Fibrinogen beta chain (fgb), Sparus aurata

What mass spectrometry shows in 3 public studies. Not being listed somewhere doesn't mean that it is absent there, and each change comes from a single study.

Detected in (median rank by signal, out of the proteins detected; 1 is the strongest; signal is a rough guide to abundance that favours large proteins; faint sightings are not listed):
  liver: no. 120 of 1600 (1 study)
  skin mucus: no. 1600 of 3000 (1 study)

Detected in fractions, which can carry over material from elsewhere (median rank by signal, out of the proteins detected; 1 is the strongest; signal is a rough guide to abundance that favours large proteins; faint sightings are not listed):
  blood plasma, depleted of abundant proteins: no. 9 of 210 (1 study)
  blood plasma, depleted of abundant proteins (Sparus aurata with Sparicotyle chrysophrii): no. 12 of 210 (1 study)